Title: Anionic metabolites in gastrocnemius muscle of wild-type rabbits on a high-fat diet

Gastrocnemius muscle was taken from wild-type rabbits fed a high-fat diet for 16 weeks and killed after an overnight fast at about 40 weeks of age. Small charged metabolites were extracted and measured by capillary electrophoresis coupled to time-of-flight mass spectrometry. These animals serve as controls for rabbits that overexpress lipoprotein lipase.

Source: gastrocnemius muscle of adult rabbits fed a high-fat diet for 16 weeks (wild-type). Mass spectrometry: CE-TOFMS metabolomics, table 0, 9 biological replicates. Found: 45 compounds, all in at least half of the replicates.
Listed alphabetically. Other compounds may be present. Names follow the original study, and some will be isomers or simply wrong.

molecule,detected_in
2-Hydroxyglutaric acid,8/9
2-Hydroxyisobutyric acid,9/9
3-Hydroxybutyric acid,9/9
3-Phosphoglyceric acid,9/9
6-Phosphogluconic acid,9/9
ADP,9/9
ADP-ribose,9/9
ATP,9/9
Citric acid,9/9
Coenzyme A,9/9
CTP,9/9
Dihydroxyacetone phosphate,9/9
"Fructose 1,6-bisphosphate",9/9
Fructose 6-phosphate,9/9
Fumaric acid,9/9
GDP-glucose,9/9
Gluconic acid,7/9
Glucose 1-phosphate,9/9
Glucose 6-phosphate,9/9
Glyceraldehyde 3-phosphate,5/9
Glycerol 3-phosphate,9/9
GTP,9/9
IMP,9/9
Isethionic acid,9/9
Lactic acid,9/9
Lauric acid,8/9
Malic acid,9/9
N-Acetylaspartic acid,9/9
N-Acetylneuraminic acid,9/9
NAD+,9/9
NADH,9/9
NADP+,9/9
Nonanoic acid,9/9
Pantothenic acid,9/9
Phosphocreatine,9/9
Phosphoethanolamine,9/9
PRPP,9/9
Pyroglutamic acid,9/9
Pyrophosphate,8/9
Pyruvic acid,9/9
Ribulose 5-phosphate,9/9
Succinic acid,9/9
UDP-N-acetylglucosamine,9/9
Uric acid,6/9
UTP,9/9

The list covers muscle energy metabolism: phosphocreatine, adenine and guanine nucleotides, glycolytic intermediates from glucose 6-phosphate to pyruvate and lactate, and citric acid cycle acids. The pentose phosphate intermediates and nucleotide sugars such as UDP-N-acetylglucosamine are also detected.